== Escherichia coli rpsO Small ribosomal subunit protein uS15 [P0ADZ4] ==

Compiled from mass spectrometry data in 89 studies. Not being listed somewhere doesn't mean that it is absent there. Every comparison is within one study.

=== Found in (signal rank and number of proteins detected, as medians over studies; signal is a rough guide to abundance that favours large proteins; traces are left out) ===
  cultured cells (Escherichia coli with Escherichia phage hildybeyeler) [#15 of 2400 (1 study)]
  cultured cells (Escherichia coli with Escherichia virus T7) [#110 of 2700 (1 study)]
  cultured cells (Escherichia coli with Eggerthella lenta) [#93 of 1300 (1 study)]
  cultured cells [#130 of 1600 (70 studies, middle half 67 to 310)]
  biofilm [#170 of 2100 (2 studies, 160 to 180)]
  adhered cells [#120 of 1000 (1 study)]
  cultured cells (Escherichia coli with Piromyces finnis) [#250 of 1600 (1 study)]
  SNU-C5 cells (Homo sapiens with Escherichia coli) [#4800 of 9100 (1 study)]

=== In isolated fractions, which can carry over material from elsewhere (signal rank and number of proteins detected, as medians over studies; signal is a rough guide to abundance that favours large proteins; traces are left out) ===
  cultured cells, soluble high molecular weight fraction [#15 of 1800 (1 study)]
  cultured cells, 30S ribosomal particles [#16 of 1000 (1 study)]
  cultured cells, extracellular vesicles [#15 of 660 (2 studies)]
  cultured cells, biomineralized gold nanoparticles [#15 of 230 (1 study)]
  cultured cells, 20S particles [#38 of 1100 (1 study)]
  cultured cells, ribosomes [#24 of 460 (2 studies, 16 to 33)]
  cultured cells, 40S particles [#43 of 1000 (1 study)]
  cultured cells, 50S ribosomal particles [#57 of 860 (1 study)]
  cultured cells, Tris-soluble fraction [#59 of 830 (1 study)]
  cultured cells, 50S ribosomal subunits [#50 of 560 (1 study)]
  cultured cells, insoluble fraction [#110 of 1900 (3 studies, 30 to 140)]
  cultured cells, soluble fraction [#130 of 2100 (1 study)]
  cultured cells, membrane vesicles, gradient fraction 2 [#89 of 760 (1 study)]
  cultured cells, Tris/SDS-soluble fraction [#97 of 650 (1 study)]
  cultured cells, membrane vesicles, gradient fraction 10 [#140 of 1100 (1 study)]
  colony biofilm, outer membrane and extracellular matrix [#110 of 610 (1 study)]
  cultured cells, membrane vesicles [#180 of 1500 (1 study)]
  cultured cells, membrane vesicles, gradient fraction 8 [#240 of 2000 (1 study)]
  cultured cells, membrane vesicles, gradient fraction 11 [#240 of 1900 (1 study)]
  cultured cells, inclusion bodies [#210 of 1100 (1 study)]
  cultured cells, membranes [#260 of 1600 (2 studies, 200 to 310)]
  cultured cells, membrane vesicles, gradient fraction 7 [#290 of 2000 (1 study)]
  cultured cells, membrane vesicles, gradient fraction 6 [#290 of 2000 (1 study)]
  cultured cells, membrane vesicles, gradient fraction 3 [#270 of 1600 (1 study)]
  cultured cells, Tris/Triton X-100-soluble fraction [#220 of 820 (1 study)]
  cultured cells, membrane vesicles, gradient fraction 5 [#360 of 2000 (1 study)]
  cultured cells, OOPS interphase [#270 of 1100 (1 study)]
  cultured cells, membrane vesicles, gradient fraction 4 [#410 of 2000 (1 study)]
  cultured cells, protein aggregates [#640 of 2400 (1 study)]

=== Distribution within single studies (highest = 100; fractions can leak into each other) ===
  fractions of cultured cells: membrane vesicles, gradient fraction 2 100, membrane vesicles, gradient fraction 10 67, membrane vesicles 63, membrane vesicles, gradient fraction 8 61, down to membrane vesicles, gradient fraction 4 43
  fractions of cultured cells: Tris-soluble fraction 100, Tris/SDS-soluble fraction 62, Tris/Triton X-100-soluble fraction 23

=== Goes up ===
  Escherichia coli K-12 cells; valine added vs no addition, editing-deficient IleRS: 1.9× (n=4)
  Escherichia coli K-12 cells; norvaline added vs no addition, editing-deficient IleRS: 2.2× (n=4)
  Escherichia coli W3110 Δrha cells carrying a rhamnose-inducible expression vector, grown in LB; periplasmic hGH production (DsbA signal peptide) vs empty vector: 1.5× (n=3)
  Escherichia coli K-12 cells growing in LB; 90 min outgrowth vs stationary phase (0 min): 6.7× (n=2)
  Escherichia coli ATCC 25922 cells grown in LB to early stationary phase; corramycin (0.125x MIC) vs DMSO: 1.5× (n=4)
  human SNU-C5 colorectal cancer cells; EPEC-0 infection (2 h) vs uninfected: 13× (n=2)
  human SNU-C5 colorectal cancer cells; EPEC-1 infection (2 h) vs uninfected: 65× (n=2)
  human SNU-C5 colorectal cancer cells; EPEC-2 infection (2 h) vs uninfected: 53× (n=2)
  human SNU-C5 colorectal cancer cells; EPEC-1 TirAA infection (2 h) vs uninfected: 78× (n=2)

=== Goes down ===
  20S particles from sucrose gradients of Escherichia coli K-12 cells vs 30S ribosomal particles from sucrose gradients of Escherichia coli K-12 cells; 20S particles vs 30S particles, both in rneΔMTS strain: 6.1× (n=3)
  Escherichia coli K-12 DH5α cells grown in M9LB medium; early stationary phase vs exponential phase: 1.9× (n=3)
  OOPS interphase (protein-RNA adducts) from UV-cross-linked Escherichia coli K-12 DH5α cells grown in M9LB medium; early stationary phase vs exponential phase: 1.3× (n=3)
  engineered formatotrophic Escherichia coli K4 strains; evolved K4Me2 vs K4e parental strain: 1.5× (n=3)
  Escherichia coli BLR(DE3) cells grown in Luria Bertani broth; stationary phase (22 h) vs exponential phase (3 h): 8× (n=5)
  Escherichia coli K-12 MG1655 cells in late stationary phase LB culture; tsp deletion vs wild type: 1.6× (n=3)

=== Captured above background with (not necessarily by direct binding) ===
  anti-FLAG pull-downs from Escherichia coli K12 lysate with TEV elution; RpoB-SPA pull-down vs untagged K12 mock pull-down: 35× (n=3, technical repeats)
  soluble lysate of Escherichia coli on Ni-NTA columns; Resc4 pull-down vs column without bait: 9.2× (n=2)
  pull-downs from Escherichia coli MG1655 lysate with immobilized DXPS-ABP 1 adducts; DXPS-ABP 1 adduct pull-down vs biotin control: 2.7× (n=3, technical repeats)

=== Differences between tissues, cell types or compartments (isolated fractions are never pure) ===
  Escherichia coli K-12 MG1655 cells grown in LB to early stationary phase; Tris/Triton X-100-soluble fraction vs Tris-soluble fraction: 2.4× lower (n=3)
  Escherichia coli cultured cells; outer membrane vesicles vs parent whole bacteria: 3.3× higher (n=3)